== Alpha 4 type V collagen (Col5a3), Rattus norvegicus [Q9JI04] ==

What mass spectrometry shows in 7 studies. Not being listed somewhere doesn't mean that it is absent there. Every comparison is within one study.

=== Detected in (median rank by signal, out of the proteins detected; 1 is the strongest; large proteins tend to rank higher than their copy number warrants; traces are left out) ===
* biotube graft — #340 of 1600 (1 study)
* submandibular gland — #2400 of 4700 (1 study)
* bone marrow mesenchymal stromal cells — #3400 of 7300 (1 study)
* heart — #3400 of 6400 (3 studies, 1400 to 3500)

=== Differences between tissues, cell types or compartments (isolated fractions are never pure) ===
* femoral bone tissue of rats | defect callus with scaffold vs contralateral bone, non-diabetic rats, 21 days | 2.1-fold higher (n=4)
* femoral bone tissue of rats | defect callus with scaffold vs contralateral bone, diabetic rats, 21 days | 2.9-fold higher (n=4)